# Drosophila melanogaster Dmel\CG4872 – Ketimine reductase mu-crystallin

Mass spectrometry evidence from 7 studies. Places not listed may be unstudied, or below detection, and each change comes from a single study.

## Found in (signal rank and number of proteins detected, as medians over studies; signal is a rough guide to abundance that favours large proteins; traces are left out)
S2R+ cells	no. 1100 of 4200 (1 study)
head	no. 2100 of 5300 (3 studies, 1900 to 3500)
prepupa	no. 4100 of 6900 (1 study)

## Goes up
POLγ exonuclease-deficient mtDNA mutator vs tamas wild-type control, in fat body of third instar Drosophila melanogaster larvae: 5.1× (n=4)
POLγ exonuclease-deficient mtDNA mutator vs tamas wild-type control, in whole third instar Drosophila melanogaster larvae: 2.8× (n=4)

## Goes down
salm knockdown vs wild type, in indirect flight muscles of adult Drosophila melanogaster: 1.5× (n=2)